# Brain amino acids in experienced honeybee foragers versus newly emerged workers (Apis mellifera)

Brains of experienced forager honeybees, collected at least four days after they started foraging, were compared with brains of workers taken on the day of adult emergence. Foraging is the last behavioural stage of a worker's life and involves heavy flight activity and learning. Free amino acids were measured by targeted LC-MS/MS.

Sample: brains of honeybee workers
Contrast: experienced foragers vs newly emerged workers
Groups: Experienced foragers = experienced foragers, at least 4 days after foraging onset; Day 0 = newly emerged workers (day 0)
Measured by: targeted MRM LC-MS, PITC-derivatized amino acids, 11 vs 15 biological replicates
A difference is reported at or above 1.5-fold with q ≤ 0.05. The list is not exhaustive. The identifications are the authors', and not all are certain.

Of 21 compounds tested, 2 were higher and 8 lower in “Experienced foragers” than in “Day 0”.

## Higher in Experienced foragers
Proline	3.2x
Histidine	2.6x

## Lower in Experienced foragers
Tryptophan	13x
Tyrosine	4.7x
Phenylalanine	4.1x
Leucine	3.1x
Lysine	2.5x
Asparagine	2.5x
Valine	2.1x
Isoleucine	2.1x

Tryptophan shows the steepest loss, about 13-fold lower than at emergence, followed by tyrosine and phenylalanine. Leucine, valine and isoleucine are two- to threefold lower, and lysine and asparagine are also reduced, whereas proline and histidine are higher.